# Bacillus subtilis dltE (Uncharacterized oxidoreductase DltE)

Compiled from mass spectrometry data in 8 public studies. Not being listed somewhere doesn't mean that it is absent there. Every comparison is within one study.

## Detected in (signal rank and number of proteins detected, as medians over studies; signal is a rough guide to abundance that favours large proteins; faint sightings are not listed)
spores  no. 530 of 1300 (1 study)
spores and germinating cells  no. 560 of 1500 (1 study)
cultured cells  no. 1000 of 1700 (4 studies, 760 to 1100)
pellicle biofilm  no. 1400 of 2500 (1 study)

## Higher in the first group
Bacillus subtilis PY79 wild-type cells; 3% ethanol (60 min) vs untreated: 10-fold (n=3)
Bacillus subtilis PY79 cells with clean deletion of rsbRA-rsbS and all other stressosome components; 3% ethanol (60 min) vs untreated, in stressosome deletion strain: 7.8-fold (n=3)
Bacillus subtilis PY79 cells with stop codons in rsbRA and rsbS and deletion of other stressosome components; 3% ethanol (60 min) vs untreated, in rsbRA/rsbS stop-codon strain: 4.7-fold (n=3)
Bacillus subtilis PY79 cells with stop codons in rsbRA and rsbS and deletion of other stressosome components vs Bacillus subtilis PY79 wild-type cells; rsbRA and rsbS stop codons with other stressosome component deletions vs wild type, untreated: 1.6-fold (n=3)
Bacillus subtilis cultures grown in LB medium at 37 °C; 30 min at 54 °C vs before heat shock, ymcA deletion: 2.3-fold (n=3)